ndufb8 – NADH dehydrogenase [ubiquinone] 1 beta subcomplex subunit 8, mitochondrial in Danio rerio [Q6P5L5]

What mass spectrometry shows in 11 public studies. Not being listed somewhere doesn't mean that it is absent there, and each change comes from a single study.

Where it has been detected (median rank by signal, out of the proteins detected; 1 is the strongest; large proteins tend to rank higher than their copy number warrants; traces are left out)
* ventricle  #430 of 5000 (1 study)
* liver  #500 of 5200 (1 study)
* atrium  #660 of 5300 (1 study)
* heart atrium  #340 of 830 (1 study)
* heart  #440 of 1200 (1 study)
* endothelial cells  #680 of 2000 (1 study)
* larva  #620 of 1300 (1 study)
* embryo  #1200 of 3800 (1 study)
* larval trunk  #1700 of 5700 (1 study)
* eye  #1300 of 2700 (1 study)
* sperm  #2400 of 4700 (1 study)

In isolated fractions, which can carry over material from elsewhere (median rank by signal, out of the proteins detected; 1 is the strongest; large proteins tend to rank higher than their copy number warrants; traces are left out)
* skeletal muscle, mitochondria  #290 of 1100 (1 study)